Fign, Fidgetin in Mus musculus

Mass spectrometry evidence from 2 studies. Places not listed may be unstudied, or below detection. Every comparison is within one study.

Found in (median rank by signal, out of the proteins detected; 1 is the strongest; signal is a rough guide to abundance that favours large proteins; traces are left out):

- lens fiber cells  no. 1200 of 2300 (1 study)
- posterior presomitic mesoderm  no. 5100 of 7800 (1 study)
- anterior presomitic mesoderm  no. 5300 of 7800 (1 study)
- somites  no. 5400 of 7800 (1 study)